Pro-Val-Asn-Phe

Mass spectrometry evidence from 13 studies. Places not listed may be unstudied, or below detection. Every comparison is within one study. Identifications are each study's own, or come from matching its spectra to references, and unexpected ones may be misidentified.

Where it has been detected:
infected red blood cells (Plasmodium falciparum with Homo sapiens) [11 studies]
cultured cells (Plasmodium falciparum) [1 study]
infected red blood cells (Plasmodium falciparum) [1 study]

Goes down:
indolmycin vs untreated, 68 h after drug administration (second cycle, 24 hpi), in P. falciparum 3D7-infected human erythrocyte cultures: 2.2× (n=3)
indolmycin vs untreated, 78 h after drug administration (second cycle, 34 hpi), in P. falciparum 3D7-infected human erythrocyte cultures: 4.8× (n=3)
indolmycin vs untreated, 88 h after drug administration (second cycle, 44 hpi), in P. falciparum 3D7-infected human erythrocyte cultures: 8.7× (n=3)
KAI407 (10x IC50, 2.5 h) vs untreated, in MACS-purified trophozoite-stage Plasmodium falciparum 3D7-infected human red blood cells: 1.6× (n=3)
MLN0128 (10x IC50, 2.5 h) vs untreated, in MACS-purified trophozoite-stage Plasmodium falciparum 3D7-infected human red blood cells: 5.3× (n=3)
halofuginone (10x IC50, 2.5 h) vs no drug, in purified 3D7 Plasmodium falciparum-infected human red blood cells: 2.2× (n=3)
MMV1081413 (10x IC50, 2.5 h) vs no drug, in purified 3D7 Plasmodium falciparum-infected human red blood cells: 1.9× (n=3)
MMV1578884 (10x IC50, 2.5 h) vs no drug, in purified 3D7 Plasmodium falciparum-infected human red blood cells: 4.1× (n=3)
TCMDC-124553 (10x IC50, 2.5 h) vs no drug, in purified 3D7 Plasmodium falciparum-infected human red blood cells: 1.6× (n=3)
AZD0156 (10x IC50, 2.5 h) vs no drug, in magnetically purified Plasmodium falciparum 3D7-infected red blood cells: 3.2× (n=3)
ZY19489 (10x IC50, 2.5 h) vs no drug, in MACS-purified trophozoite-stage Plasmodium falciparum 3D7 infected red blood cells: 4.7× (n=3)
ZY19489 (10x IC50, 2.5 h) vs no drug, in MACS-purified trophozoite-stage Plasmodium falciparum Dd2 infected red blood cells: 7.4× (n=3)
tadalafil analogue compound 16 (10x IC50, 2.5 h) vs DMSO, in magnet-purified Plasmodium falciparum 3D7-infected human red blood cells: 3× (n=3, technical repeats)
tadalafil analogue compound 19 (10x IC50, 2.5 h) vs DMSO, in magnet-purified Plasmodium falciparum 3D7-infected human red blood cells: 360× (n=3, technical repeats)
tadalafil analogue compound 33 (10x IC50, 2.5 h) vs DMSO, in magnet-purified Plasmodium falciparum 3D7-infected human red blood cells: 2.8× (n=3, technical repeats)
tadalafil analogue compound 35 (10x IC50, 2.5 h) vs DMSO, in magnet-purified Plasmodium falciparum 3D7-infected human red blood cells: 24× (n=3, technical repeats)
tadalafil analogue compound 4 (10x IC50, 2.5 h) vs DMSO, in magnet-purified Plasmodium falciparum 3D7-infected human red blood cells: 46× (n=3, technical repeats)
8TTE vs DMSO control, in MACS-purified Plasmodium falciparum 3D7 infected human red blood cells at about 24 h post-invasion: 5.2× (n=9)
artemisinin vs DMSO control, in MACS-purified Plasmodium falciparum 3D7 infected human red blood cells at about 24 h post-invasion: 6.3× (n=9)
chloroquine vs DMSO control, in MACS-purified Plasmodium falciparum 3D7 infected human red blood cells at about 24 h post-invasion: 2× (n=9)